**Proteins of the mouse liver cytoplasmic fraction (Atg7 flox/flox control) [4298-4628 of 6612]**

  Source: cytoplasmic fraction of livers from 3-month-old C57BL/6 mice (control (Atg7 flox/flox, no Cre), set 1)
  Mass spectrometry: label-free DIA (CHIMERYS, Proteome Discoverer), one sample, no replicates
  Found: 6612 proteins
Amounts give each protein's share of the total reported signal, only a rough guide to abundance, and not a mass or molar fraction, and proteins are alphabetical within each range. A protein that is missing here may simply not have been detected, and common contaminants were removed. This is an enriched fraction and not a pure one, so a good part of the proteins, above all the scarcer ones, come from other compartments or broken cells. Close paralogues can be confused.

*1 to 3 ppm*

| Gene | Accession | Protein | Annotated in |
| --- | --- | --- | --- |
| A1bg | Q19LI2 | Alpha-1B-glycoprotein | secreted |
| Abcb1a | P21447 | ATP-dependent translocase ABCB1 | cell membrane and apical cell membrane |
| Abcd4 | O89016 | Lysosomal cobalamin transporter ABCD4 | endoplasmic reticulum and lysosome |
| Abl2 | Q4JIM5 | Tyrosine-protein kinase ABL2 | cytoplasm and cytoskeleton |
| Accs | A2AIG8 | 1-aminocyclopropane-1-carboxylate synthase-like protein 1 |  |
| Acsm2 | Q8K0L3 | Acyl-coenzyme A synthetase ACSM2, mitochondrial | mitochondrion |
| Adgre1 | Q61549 | Adhesion G protein-coupled receptor E1 | cell membrane |
| Akap12 | Q9WTQ5 | A-kinase anchor protein 12 | cytoplasm and cytoskeleton |
| Akr1c18 | Q8K023 | Aldo-keto reductase family 1 member C18 | cytoplasm |
| Akt1s1 | Q9D1F4 | Proline-rich AKT1 substrate 1 | cytoplasm and cytosol |
| Anapc2 | Q8BZQ7 | Anaphase-promoting complex subunit 2 |  |
| Angptl3 | Q9R182 | Angiopoietin-related protein 3 | secreted and cell projection |
| Antxr2 | Q6DFX2 | Anthrax toxin receptor 2 | membrane |
| Ap4m1 | Q9JKC7 | AP-4 complex subunit mu-1 | Golgi and early endosome |
| Aqr | Q8CFQ3 | RNA helicase aquarius | nucleus and nucleoplasm |
| Arb2a | Q3TNH5 | Cotranscriptional regulator ARB2A | nucleus and cytoplasm |
| Arhgap12 | Q8C0D4 | Rho GTPase-activating protein 12 |  |
| Arhgap29 | Q8CGF1 | Rho GTPase-activating protein 29 |  |
| Arhgap45 | Q3TBD2 | Rho GTPase-activating protein 45 | cytoplasm and cell projection |
| Arl8a | Q8VEH3 | ADP-ribosylation factor-like protein 8A | late endosome membrane and lysosome |
| Armc6 | Q8BNU0 | Armadillo repeat-containing protein 6 |  |
| Armh3 | Q6PD19 | Armadillo-like helical domain-containing protein 3 | Golgi and cytoplasm |
| Arpp19 | P56212 | cAMP-regulated phosphoprotein 19 | cytoplasm |
| Asah2 | Q9JHE3 | Neutral ceramidase | cell membrane and membrane raft |
| Atp5if1 | O35143 | ATPase inhibitor, mitochondrial | mitochondrion |
| Atxn3 | Q9CVD2 | Ataxin-3 | nucleus and lysosome |
| Aven | Q9D9K3 | Cell death regulator Aven | endomembrane system |
| B4galt1 | P15535 | Beta-1,4-galactosyltransferase 1 | Golgi and cell membrane |
| Bcar3 | Q9QZK2 | Breast cancer anti-estrogen resistance protein 3 homolog | cytoplasm and cell junction |
| Bfar | Q8R079 | Bifunctional apoptosis regulator | endoplasmic reticulum |
| Bgn | P28653 | Biglycan | secreted and extracellular space |
| Bhmt2 | Q91WS4 | S-methylmethionine--homocysteine S-methyltransferase BHMT2 |  |
| Bnip3l | Q9Z2F7 | BCL2/adenovirus E1B 19 kDa protein-interacting protein 3-like | nucleus and endoplasmic reticulum |
| Bola3 | Q8CEI1 | BolA-like protein 3 | mitochondrion |
| Bud23 | Q9CY21 | 18S rRNA (guanine-N(7))-methyltransferase | nucleus and nucleoplasm |
| C1qa | P98086 | Complement C1q subcomponent subunit A | secreted and cell surface |
| C1ra | Q8CG16 | Complement C1r-A subcomponent | secreted and cell surface |
| C2 | P21180 | Complement C2 | secreted and cell surface |
| Cacul1 | Q8R0X2 | CDK2-associated and cullin domain-containing protein 1 |  |
| Camk1d | Q8BW96 | Calcium/calmodulin-dependent protein kinase type 1D | cytoplasm and nucleus |
| Camsap3 | Q80VC9 | Calmodulin-regulated spectrin-associated protein 3 | cytoplasm and cytoskeleton |
| Capn7 | Q9R1S8 | Calpain-7 | nucleus |
| Cbl | P22682 | E3 ubiquitin-protein ligase CBL | cytoplasm and cell membrane |
| Cc2d1a | Q8K1A6 | Coiled-coil and C2 domain-containing protein 1A | cytoplasm and nucleus |
| Ccdc43 | Q9CR29 | Coiled-coil domain-containing protein 43 |  |
| Cd151 | O35566 | CD151 antigen | cell membrane |
| Cd44 | P15379 | CD44 antigen | cell membrane and cell projection |
| Cdc16 | Q8R349 | Cell division cycle protein 16 homolog |  |
| Cdc34 | Q8CFI2 | Ubiquitin-conjugating enzyme E2 R1 | cytoplasm and nucleus |
| Cdc42bpg | Q80UW5 | Serine/threonine-protein kinase MRCK gamma | cytoplasm |
| Cdc73 | Q8JZM7 | Parafibromin | nucleus |
| Cebpzos | Q8BTE5 | Protein CEBPZOS | mitochondrion |
| Cfdp1 | O88271 | Craniofacial development protein 1 | chromosome and centromere |
| Cgnl1 | Q6AW69 | Cingulin-like protein 1 | cell junction and tight junction |
| Chchd7 | Q8K2Q5 | Coiled-coil-helix-coiled-coil-helix domain-containing protein 7 | mitochondrion |
| Cirbp | P60824 | Cold-inducible RNA-binding protein | nucleus and nucleoplasm |
| Clcn2 | Q9R0A1 | Chloride channel protein 2 | cell membrane and myelin membrane |
| Clcn3 | P51791 | H(+)/Cl(-) exchange transporter 3 | cytoplasmic vesicle and secretory vesicle membrane |
| Clns1a | Q61189 | Methylosome subunit pICln | cytoplasm and cytosol |
| Cmc2 | Q8K199 | COX assembly mitochondrial protein 2 homolog | mitochondrion |
| Cmtm4 | Q8CJ61 | CKLF-like MARVEL transmembrane domain-containing protein 4 | membrane |
| Cnot2 | Q8C5L3 | CCR4-NOT transcription complex subunit 2 | cytoplasm and nucleus |
| Col1a1 | P11087 | Collagen alpha-1(I) chain | secreted and extracellular space |
| Cops7b | Q8BV13 | COP9 signalosome complex subunit 7b | cytoplasm and nucleus |
| Cox16 | Q9CR63 | Cytochrome c oxidase assembly protein COX16 homolog, mitochondrial | mitochondrion |
| Cpb2 | Q9JHH6 | Carboxypeptidase B2 | secreted |
| Ctbs | Q8R242 | Di-N-acetylchitobiase | lysosome |
| Cux1 | P70403 | Protein CASP | Golgi |
| Cwc22 | Q8C5N3 | Pre-mRNA-splicing factor CWC22 homolog | nucleus |
| Cyld | Q80TQ2 | Ubiquitin carboxyl-terminal hydrolase CYLD | cytoplasm and perinuclear region |
| Cyp2c55 | Q9D816 | Cytochrome P450 2C55 | endoplasmic reticulum and microsome membrane |
| Dapk1 | Q80YE7 | Death-associated protein kinase 1 |  |
| Dcaf7 | P61963 | DDB1- and CUL4-associated factor 7 | cytoplasm and nucleus |
| Ddx41 | Q91VN6 | Probable ATP-dependent RNA helicase DDX41 | nucleus and cytoplasm |
| Denr | Q9CQJ6 | Density-regulated protein | cytoplasm |
| Dffa | O54786 | DNA fragmentation factor subunit alpha | cytoplasm |
| Dhx32 | Q8BZS9 | Putative pre-mRNA-splicing factor ATP-dependent RNA helicase DHX32 | nucleus and mitochondrion |
| Dicer1 | Q8R418 | Endoribonuclease Dicer | cytoplasm |
| Dlgap4 | B1AZP2 | Disks large-associated protein 4 | membrane |
| Dmxl1 | Q6PNC0 | DmX-like protein 1 |  |
| Dmxl2 | Q8BPN8 | DmX-like protein 2 | cytoplasmic vesicle and secretory vesicle |
| Dnaaf10 | Q8BGF3 | Dynein axonemal assembly factor 10 | dynein axonemal particle |
| Dnajc16 | Q80TN4 | DnaJ homolog subfamily C member 16 | endoplasmic reticulum |
| Dnajc8 | Q6NZB0 | DnaJ homolog subfamily C member 8 | nucleus |
| Dnlz | Q9D113 | DNL-type zinc finger protein | mitochondrion |
| Dock5 | B2RY04 | Dedicator of cytokinesis protein 5 | cytoplasm and cell membrane |
| Dolk | Q8R2Y3 | Dolichol kinase | endoplasmic reticulum |
| Dpp8 | Q80YA7 | Dipeptidyl peptidase 8 | cytoplasm |
| Dtnbp1 | Q91WZ8 | Dysbindin | cytoplasm and cytoplasmic vesicle membrane |
| Dus3l | Q91XI1 | tRNA-dihydrouridine(47) synthase [NAD(P)(+)]-like |  |
| Dvl1 | P51141 | Segment polarity protein dishevelled homolog DVL-1 | cell membrane and cytoplasm |
| Eef1akmt1 | Q9CY45 | EEF1A lysine methyltransferase 1 | cytoplasm |
| Ell | O08856 | RNA polymerase II elongation factor ELL | nucleus and cajal body |
| Eloa | Q8CB77 | Elongin-A | nucleus |
| Eml3 | Q8VC03 | Echinoderm microtubule-associated protein-like 3 | cytoplasm and cytoskeleton |
| Enpp3 | Q6DYE8 | Ectonucleotide pyrophosphatase/phosphodiesterase family member 3 | cell membrane and apical cell membrane |
| Ensa | P60840 | Alpha-endosulfine | cytoplasm |
| Epdr1 | Q99M71 | Mammalian ependymin-related protein 1 | lysosome and secreted |
| Epm2a | Q9WUA5 | Laforin | cytoplasm and endoplasmic reticulum |
| Epn2 | Q8CHU3 | Epsin-2 | cytoplasm |
| Eral1 | Q9CZU4 | GTPase Era, mitochondrial | mitochondrion |
| Exosc3 | Q7TQK4 | Exosome complex component RRP40 | cytoplasm and nucleus |
| Exosc5 | Q9CRA8 | Exosome complex component RRP46 | nucleus and nucleolus |
| Exosc6 | Q8BTW3 | Exosome complex component MTR3 | cytoplasm and nucleus |
| Fam151b | D3YUE4 | Protein FAM151B |  |
| Fcn1 | O70165 | Ficolin-1 | secreted and cell membrane |
| Fhip1b | Q3U2I3 | FHF complex subunit HOOK-interacting protein 1B |  |
| Fhl3 | Q9R059 | Four and a half LIM domains protein 3 | nucleus and cytoplasm |
| Fmnl1 | Q9JL26 | Formin-like protein 1 | cytoplasm and cell membrane |
| Folr2 | Q05685 | Folate receptor beta | cell membrane |
| Ftsj1 | Q8CBC7 | tRNA (cytidine(32)/guanosine(34)-2'-O)-methyltransferase | cytoplasm and nucleus |
| Galc | P54818 | Galactocerebrosidase | lysosome |
| Gimap9 | G3X987 | GTPase IMAP family member 9 |  |
| Git1 | Q68FF6 | ARF GTPase-activating protein GIT1 | cytoplasm and presynapse |
| Git2 | Q9JLQ2 | ARF GTPase-activating protein GIT2 |  |
| Gjb2 | Q00977 | Gap junction beta-2 protein | cell membrane and cell junction |
| Glmp | Q9JHJ3 | Glycosylated lysosomal membrane protein | lysosome |
| Glt1d1 | A4FUP9 | Glycosyltransferase 1 domain-containing protein 1 | secreted |
| Gmfg | Q9ERL7 | Glia maturation factor gamma |  |
| Golt1b | Q9CR60 | Vesicle transport protein GOT1B | Golgi |
| Gpn1 | Q8VCE2 | GPN-loop GTPase 1 | cytoplasm and nucleus |
| H3c1 | P68433 | Histone H3.1 | nucleus and chromosome |
| Hdac10 | Q6P3E7 | Polyamine deacetylase HDAC10 | cytoplasm and nucleus |
| Hdac6 | Q9Z2V5 | Protein deacetylase HDAC6 | cytoplasm and cytoskeleton |
| Herc2 | Q4U2R1 | E3 ubiquitin-protein ligase HERC2 | cytoplasm and cytoskeleton |
| Hfe | P70387 | Hereditary hemochromatosis protein homolog | cell membrane |
| Homer2 | Q9QWW1 | Homer protein homolog 2 | cytoplasm and cell membrane |
| Hscb | Q8K3A0 | Iron-sulfur cluster co-chaperone protein HscB | cytoplasm and mitochondrion |
| Hsd3b5 | Q61694 | NADPH-dependent 3-keto-steroid reductase Hsd3b5 | endoplasmic reticulum and mitochondrion |
| Ifit2 | Q64112 | Interferon-induced protein with tetratricopeptide repeats 2 | cytoplasm and endoplasmic reticulum |
| Igfbp7 | Q61581 | Insulin-like growth factor-binding protein 7 | secreted |
| Il6st | Q00560 | Interleukin-6 receptor subunit beta | cell membrane |
| Ilrun | Q3TT38 | Protein ILRUN | cytoplasm and nucleus |
| Inppl1 | Q6P549 | Phosphatidylinositol 3,4,5-trisphosphate 5-phosphatase 2 | cytoplasm and cytosol |
| Iqsec1 | Q8R0S2 | IQ motif and SEC7 domain-containing protein 1 | cytoplasm and nucleus |
| Irak4 | Q8R4K2 | Interleukin-1 receptor-associated kinase 4 | cytoplasm |
| Irf6 | P97431 | Interferon regulatory factor 6 | nucleus and cytoplasm |
| Irs1 | P35569 | Insulin receptor substrate 1 | cytoplasm and nucleus |
| Itfg1 | Q99KW9 | T-cell immunomodulatory protein | secreted and membrane |
| Itga6 | Q61739 | Integrin alpha-6 | cell membrane |
| Itsn2 | Q9Z0R6 | Intersectin-2 | cytoplasm |
| Khnyn | Q80U38 | Protein KHNYN |  |
| Kifbp | Q6ZPU9 | KIF-binding protein | cytoplasm and cytoskeleton |
| Klhdc7a | A2APT9 | Kelch domain-containing protein 7A | membrane |
| Lemd2 | Q6DVA0 | LEM domain-containing protein 2 | nucleus and cytoplasm |
| Lipt2 | Q9D009 | Octanoyl-[acyl-carrier-protein]:protein N-octanoyltransferase LIPT2, mitochondrial | mitochondrion |
| Lmbrd2 | Q8C561 | G-protein coupled receptor-associated protein LMBRD2 | cell membrane |
| Lrrc41 | Q8K1C9 | Leucine-rich repeat-containing protein 41 |  |
| Lrrc8a | Q80WG5 | Volume-regulated anion channel subunit LRRC8A | cell membrane and lysosome |
| Lsp1 | P19973 | Lymphocyte-specific protein 1 | cell membrane |
| Lyve1 | Q8BHC0 | Lymphatic vessel endothelial hyaluronic acid receptor 1 | membrane |
| Mad1l1 | Q9WTX8 | Mitotic spindle assembly checkpoint protein MAD1 | nucleus and chromosome |
| Maged1 | Q9QYH6 | Melanoma-associated antigen D1 | nucleus and cytoplasm |
| Map2k6 | P70236 | Dual specificity mitogen-activated protein kinase kinase 6 | nucleus and cytoplasm |
| Map3k2 | Q61083 | Mitogen-activated protein kinase kinase kinase 2 | cytoplasm and nucleus |
| Mbd3 | Q9Z2D8 | Methyl-CpG-binding domain protein 3 | nucleus and chromosome |
| Mcam | Q8R2Y2 | Cell surface glycoprotein MUC18 | membrane |
| Mcm2 | P97310 | DNA replication licensing factor MCM2 | nucleus and chromosome |
| Mcm4 | P49717 | DNA replication licensing factor MCM4 | nucleus and chromosome |
| Mcm5 | P49718 | DNA replication licensing factor MCM5 | nucleus and chromosome |
| Mcm6 | P97311 | DNA replication licensing factor MCM6 | nucleus and chromosome |
| Mcm7 | Q61881 | DNA replication licensing factor MCM7 | nucleus and chromosome |
| Mcrip2 | Q9CQB2 | MAPK regulated corepressor interacting protein 2 | cytoplasm and stress granule |
| Micu1 | Q8VCX5 | Calcium uptake protein 1, mitochondrial | mitochondrion |
| Mrpl14 | Q9D1I6 | Large ribosomal subunit protein uL14m | mitochondrion |
| Mrpl33 | Q9CQP0 | Large ribosomal subunit protein bL33m | mitochondrion |
| Mrps18a | Q99N85 | Large ribosomal subunit protein mL66 | mitochondrion |
| Mrtfb | P59759 | Myocardin-related transcription factor B | nucleus |
| Msto1 | Q2YDW2 | Protein misato homolog 1 | mitochondrion and cytoplasm |
| Mtmr12 | Q80TA6 | Myotubularin-related protein 12 | cytoplasm and sarcoplasmic reticulum |
| Mtmr14 | Q8VEL2 | Phosphatidylinositol-3,5-bisphosphate 3-phosphatase MTMR14 | cytoplasm |
| Mul1 | Q8VCM5 | Mitochondrial ubiquitin ligase activator of NFKB 1 | mitochondrion and peroxisome |
| Myef2 | Q8C854 | Myelin expression factor 2 | nucleus |
| Myo7a | P97479 | Unconventional myosin-VIIa | cytoplasm and cell cortex |
| Myorg | Q69ZQ1 | Myogenesis-regulating glycosidase | nucleus and endoplasmic reticulum |
| Nat10 | Q8K224 | RNA cytidine acetyltransferase | nucleus and nucleolus |
| Nat9 | Q3UG98 | Alpha/beta-tubulin-N-acetyltransferase 9 |  |
| Ndel1 | Q9ERR1 | Nuclear distribution protein nudE-like 1 | cytoplasm and cytoskeleton |
| Nectin1 | Q9JKF6 | Nectin-1 | cell membrane and cell junction |
| Neu1 | O35657 | Sialidase-1 | lysosome and cell membrane |
| Nf2 | P46662 | Merlin | cell membrane and cell projection |
| Niban2 | Q8R1F1 | Protein Niban 2 | cytoplasm and cytosol |
| Nras | P08556 | GTPase NRas | cell membrane and Golgi |
| Nrbp1 | Q99J45 | Nuclear receptor-binding protein | cytoplasm and cell cortex |
| Nucb2 | P81117 | Nucleobindin-2 | cytoplasm and perikaryon |
| Nudcd3 | Q8R1N4 | NudC domain-containing protein 3 |  |
| Nudt16l1 | Q8VHN8 | Tudor-interacting repair regulator protein | nucleus |
| Nup50 | Q9JIH2 | Nuclear pore complex protein Nup50 | nucleus and nuclear pore complex |
| Nup54 | Q8BTS4 | Nuclear pore complex protein Nup54 | nucleus and nuclear pore complex |
| Nup62 | Q63850 | Nuclear pore glycoprotein p62 | nucleus and nuclear pore complex |
| Ormdl1 | Q921I0 | ORM1-like protein 1 | endoplasmic reticulum |
| Osbpl3 | Q9DBS9 | Oxysterol-binding protein-related protein 3 | endoplasmic reticulum and cytoplasm |
| Otud6b | Q8K2H2 | Deubiquitinase OTUD6B |  |
| P01654 | P01654 | Ig kappa chain V-III region PC 2880/PC 1229 |  |
| Parg | O88622 | Poly(ADP-ribose) glycohydrolase | nucleus |
| Parp10 | Q8CIE4 | Protein mono-ADP-ribosyltransferase PARP10 | cytoplasm and nucleus |
| Patl1 | Q3TC46 | Protein PAT1 homolog 1 | cytoplasm and p-body |
| Paxbp1 | P58501 | PAX3- and PAX7-binding protein 1 | nucleus |
| Pcid2 | Q8BFV2 | PCI domain-containing protein 2 | cytoplasm and nucleus |
| Pde8a | O88502 | High affinity cAMP-specific and IBMX-insensitive 3',5'-cyclic phosphodiesterase 8A |  |
| Pea15 | Q62048 | Astrocytic phosphoprotein PEA-15 | cytoplasm |
| Pex12 | Q8VC48 | Peroxisome assembly protein 12 | peroxisome |
| Pgm5 | Q8BZF8 | Phosphoglucomutase-like protein 5 | cell junction and adherens junction |
| Pikfyve | Q9Z1T6 | 1-phosphatidylinositol 3-phosphate 5-kinase | endosome membrane and early endosome membrane |
| Pin1 | Q9QUR7 | Peptidyl-prolyl cis-trans isomerase NIMA-interacting 1 | nucleus and cytoplasm |
| Pip4k2a | O70172 | Phosphatidylinositol 5-phosphate 4-kinase type-2 alpha | cell membrane and nucleus |
| Pip4k2c | Q91XU3 | Phosphatidylinositol 5-phosphate 4-kinase type-2 gamma | endoplasmic reticulum and cytoplasm |
| Plcg2 | Q8CIH5 | 1-phosphatidylinositol 4,5-bisphosphate phosphodiesterase gamma-2 | membrane raft |
| Plekha6 | Q7TQG1 | Pleckstrin homology domain-containing family A member 6 |  |
| Plin5 | Q8BVZ1 | Perilipin-5 | lipid droplet and cytoplasm |
| Pltp | P55065 | Phospholipid transfer protein | secreted and nucleus |
| Ppil2 | Q9D787 | RING-type E3 ubiquitin-protein ligase PPIL2 | nucleus |
| Ppp1r2 | Q9DCL8 | Protein phosphatase inhibitor 2 |  |
| Prkag2 | Q91WG5 | 5'-AMP-activated protein kinase subunit gamma-2 |  |
| Prkci | Q62074 | Protein kinase C iota type | cytoplasm and membrane |
| Prkd3 | Q8K1Y2 | Serine/threonine-protein kinase D3 | cytoplasm and membrane |
| Prpf39 | Q8K2Z2 | Pre-mRNA-processing factor 39 | nucleus |
| Psen2 | Q61144 | Presenilin-2 | endoplasmic reticulum and Golgi |
| Psme3ip1 | Q91WE2 | PSME3-interacting protein | nucleus |
| Pstk | Q8BP74 | L-seryl-tRNA(Sec) kinase |  |
| Pten | O08586 | Phosphatidylinositol 3,4,5-trisphosphate 3-phosphatase and dual-specificity protein phosphatase PTEN | cytoplasm and nucleus |
| Ptprj | Q64455 | Receptor-type tyrosine-protein phosphatase eta | cell membrane and cell projection |
| Pus7 | Q91VU7 | Pseudouridylate synthase 7 homolog | nucleus |
| Pusl1 | A2ADA5 | tRNA pseudouridine synthase-like 1 |  |
| Pwp1 | Q99LL5 | Periodic tryptophan protein 1 homolog | nucleus and nucleolus |
| Pxdc1 | Q8JZU6 | PX domain-containing protein 1 |  |
| Q6PIU9 | Q6PIU9 | Uncharacterized protein FLJ45252 homolog |  |
| Q91WD4 | Q91WD4 | UPF0415 protein C7orf25 homolog |  |
| Qtrt1 | Q9JMA2 | Queuine tRNA-ribosyltransferase catalytic subunit 1 | cytoplasm and mitochondrion |
| Rab22a | P35285 | Ras-related protein Rab-22A | endosome membrane and cell membrane |
| Rab3d | P35276 | Ras-related protein Rab-3D | cell membrane |
| Rabac1 | Q9Z0S9 | Prenylated Rab acceptor protein 1 | cell membrane and cytoplasm |
| Rae1 | Q8C570 | mRNA export factor | cytoplasm and nucleus |
| Raf1 | Q99N57 | RAF proto-oncogene serine/threonine-protein kinase | cytoplasm and cell membrane |
| Ralbp1 | Q62172 | RalA-binding protein 1 | cell membrane and cytoplasm |
| Ranbp9 | P69566 | Ran-binding protein 9 | cytoplasm and cell membrane |
| Rasip1 | Q3U0S6 | Ras-interacting protein 1 | cytoplasm and perinuclear region |
| Rbm22 | Q8BHS3 | Pre-mRNA-splicing factor RBM22 | nucleus and cytoplasm |
| Retreg1 | Q8VE91 | Reticulophagy regulator 1 | Golgi and endoplasmic reticulum |
| Rft1 | Q8C3B8 | Man(5)GlcNAc(2)-PP-dolichol translocation protein RFT1 | endoplasmic reticulum |
| Rictor | Q6QI06 | Rapamycin-insensitive companion of mTOR | cell membrane and endoplasmic reticulum |
| Rnf125 | Q9D9R0 | E3 ubiquitin-protein ligase RNF125 | Golgi |
| Rnf170 | Q8CBG9 | E3 ubiquitin-protein ligase RNF170 | endoplasmic reticulum |
| Rnf40 | Q3U319 | E3 ubiquitin-protein ligase BRE1B | nucleus |
| Rps6kb2 | Q9Z1M4 | Ribosomal protein S6 kinase beta-2 | cytoplasm and nucleus |
| Rpusd3 | Q14AI6 | Mitochondrial mRNA pseudouridine synthase Rpusd3 | mitochondrion |
| Rspry1 | Q8BVR6 | RING finger and SPRY domain-containing protein 1 | secreted |
| Rtf1 | A2AQ19 | RNA polymerase-associated protein RTF1 homolog | nucleus and nucleoplasm |
| Rtf2 | Q99K95 | Replication termination factor 2 | chromosome |
| Rwdd4 | Q9CPR1 | RWD domain-containing protein 4 |  |
| Sbno1 | Q689Z5 | Protein strawberry notch homolog 1 | nucleus |
| Secisbp2l | Q6A098 | Selenocysteine insertion sequence-binding protein 2-like |  |
| Serinc1 | Q9QZI8 | Serine incorporator 1 | endoplasmic reticulum |
| Serinc3 | Q9QZI9 | Serine incorporator 3 | cell membrane and Golgi |
| Serpina3n | Q91WP6 | Serine protease inhibitor A3N | secreted |
| Sfr1 | Q8BP27 | Swi5-dependent recombination DNA repair protein 1 homolog | nucleus |
| Sh2b1 | Q91ZM2 | SH2B adapter protein 1 | cytoplasm and membrane |
| Sharpin | Q91WA6 | Sharpin | cytoplasm and cytosol |
| Siglec1 | Q62230 | Sialoadhesin | cell membrane and secreted |
| Slain2 | Q8CI08 | SLAIN motif-containing protein 2 | cytoplasm and cytoskeleton |
| Slc10a5 | Q5PT54 | Sodium/bile acid cotransporter 5 | membrane |
| Slc25a40 | Q8BGP6 | Mitochondrial glutathione transporter SLC25A40 | mitochondrion |
| Slc27a1 | Q60714 | Long-chain fatty acid transport protein 1 | cell membrane and mitochondrion |
| Slc35a1 | Q61420 | CMP-sialic acid transporter | Golgi |
| Slc43a1 | Q8BSM7 | Large neutral amino acids transporter small subunit 3 | cell membrane and apical cell membrane |
| Slc7a6os | Q7TPE5 | Probable RNA polymerase II nuclear localization protein SLC7A6OS | cytoplasm and nucleus |
| Slc9a6 | A1L3P4 | Sodium/hydrogen exchanger 6 | endosome membrane and recycling endosome membrane |
| Slfn5 | Q8CBA2 | Schlafen family member 5 |  |
| Smg1 | Q8BKX6 | Serine/threonine-protein kinase SMG1 | nucleus and cytoplasm |
| Smoc1 | Q8BLY1 | SPARC-related modular calcium-binding protein 1 | secreted and extracellular space |
| Smpd1 | Q04519 | Sphingomyelin phosphodiesterase | lysosome and lipid droplet |
| Smug1 | Q6P5C5 | Single-strand selective monofunctional uracil DNA glycosylase | nucleus |
| Snrk | Q8VDU5 | SNF-related serine/threonine-protein kinase | nucleus |
| Sorbs1 | Q62417 | Sorbin and SH3 domain-containing protein 1 | cell junction and adherens junction |
| Spg11 | Q3UHA3 | Spatacsin | cytoplasm and cytosol |
| Spns1 | Q8R0G7 | Protein spinster homolog 1 | lysosome |
| Sptlc1 | O35704 | Serine palmitoyltransferase 1 | endoplasmic reticulum |
| Ssh3 | Q8K330 | Protein phosphatase Slingshot homolog 3 | cytoplasm and cytoskeleton |
| Stard7 | Q8R1R3 | StAR-related lipid transfer protein 7, mitochondrial | mitochondrion |
| Stk10 | O55098 | Serine/threonine-protein kinase 10 | cell membrane |
| Stk11 | Q9WTK7 | Serine/threonine-protein kinase STK11 | nucleus and cytoplasm |
| Stk16 | O88697 | Serine/threonine-protein kinase 16 | cytoplasm and perinuclear region |
| Stk3 | Q9JI10 | Serine/threonine-protein kinase 3 | cytoplasm and nucleus |
| Sympk | Q80X82 | Symplekin | cytoplasm and cytoskeleton |
| Tbxas1 | P36423 | Thromboxane-A synthase | endoplasmic reticulum |
| Tcp11l1 | Q8BTG3 | T-complex protein 11-like protein 1 |  |
| Tigar | Q8BZA9 | Fructose-2,6-bisphosphatase TIGAR | cytoplasm and nucleus |
| Timm10 | P62073 | Mitochondrial import inner membrane translocase subunit Tim10 | mitochondrion |
| Tle1 | Q62440 | Transducin-like enhancer protein 1 | nucleus and cytoplasm |
| Tmed3 | Q78IS1 | Transmembrane emp24 domain-containing protein 3 | endoplasmic reticulum and Golgi |
| Tmem129 | Q8K304 | E3 ubiquitin-protein ligase TM129 | endoplasmic reticulum |
| Tmem168 | Q91VX9 | Transmembrane protein 168 | nucleus |
| Tmem259 | Q8CIV2 | Membralin | endoplasmic reticulum |
| Tmem41b | Q8K1A5 | Transmembrane protein 41B | endoplasmic reticulum and endomembrane system |
| Tmem62 | Q8BXJ9 | Transmembrane protein 62 | membrane |
| Tnc | Q80YX1 | Tenascin | secreted and extracellular space |
| Toe1 | Q9D2E2 | Target of EGR1 protein 1 | nucleus and nucleolus |
| Tpcn1 | Q9EQJ0 | Two pore calcium channel protein 1 | lysosome and endosome membrane |
| Tppp | Q7TQD2 | Tubulin polymerization-promoting protein | Golgi and cytoplasm |
| Trafd1 | Q3UDK1 | TRAF-type zinc finger domain-containing protein 1 |  |
| Trex1 | Q91XB0 | Three-prime repair exonuclease 1 | nucleus and cytoplasm |
| Trim12a | Q99PQ1 | Tripartite motif-containing protein 12A | cytoplasm |
| Trim65 | Q8BFW4 | E3 ubiquitin-protein ligase TRIM65 | cytoplasm |
| Tsc1 | Q9EP53 | Hamartin | lysosome and cytoplasm |
| Tsc22d4 | Q9EQN3 | TSC22 domain family protein 4 | nucleus and cytoplasm |
| Tsen34 | Q8BMZ5 | tRNA-splicing endonuclease subunit Sen34 | nucleus and nucleolus |
| Ttc27 | Q8CD92 | Tetratricopeptide repeat protein 27 |  |
| Ttc32 | Q9DAC7 | Tetratricopeptide repeat protein 32 |  |
| Ttc9c | Q810A3 | Tetratricopeptide repeat protein 9C |  |
| Tut1 | Q8R3F9 | Speckle targeted PIP5K1A-regulated poly(A) polymerase | nucleus and nucleolus |
| Tyw5 | A2RSX7 | tRNA wybutosine-synthesizing protein 5 |  |
| Ube2l6 | Q9QZU9 | Ubiquitin/ISG15-conjugating enzyme E2 L6 |  |
| Upp1 | P52624 | Uridine phosphorylase 1 |  |
| Uprt | B1AVZ0 | Uracil phosphoribosyltransferase homolog | cytoplasm and nucleus |
| Usp38 | Q8BW70 | Ubiquitin carboxyl-terminal hydrolase 38 | cytoplasm and nucleus |
| Usp40 | Q8BWR4 | Ubiquitin carboxyl-terminal hydrolase 40 |  |
| Uvrag | Q8K245 | UV radiation resistance-associated protein | late endosome and lysosome |
| Vav1 | P27870 | Proto-oncogene vav |  |
| Vwf | Q8CIZ8 | von Willebrand factor | secreted and extracellular space |
| Wdfy4 | E9Q2M9 | WD repeat- and FYVE domain-containing protein 4 | early endosome and endoplasmic reticulum |
| Wdr45b | Q9CR39 | WD repeat domain phosphoinositide-interacting protein 3 | preautophagosomal structure and lysosome |
| Ypel5 | P62700 | Protein yippee-like 5 | nucleus and cytoplasm |
| Zc3h4 | Q6ZPZ3 | Zinc finger CCCH domain-containing protein 4 | chromosome |
| Zc3hc1 | Q80YV2 | Zinc finger C3HC-type protein 1 | nucleus |
| Zdhhc17 | Q80TN5 | Palmitoyltransferase ZDHHC17 | Golgi and cytoplasmic vesicle membrane |
| Zfand2b | Q91X58 | AN1-type zinc finger protein 2B | endoplasmic reticulum |
| Zfpm1 | O35615 | Zinc finger protein ZFPM1 | nucleus |
| Zfr | O88532 | Zinc finger RNA-binding protein | nucleus and cytoplasm |
| Zfyve19 | Q9DAZ9 | Abscission/NoCut checkpoint regulator | cytoplasm and cytoskeleton |
| Zfyve26 | Q5DU37 | Zinc finger FYVE domain-containing protein 26 | cytoplasm and cytoskeleton |
| Zyg11b | Q3UFS0 | Protein zyg-11 homolog B |  |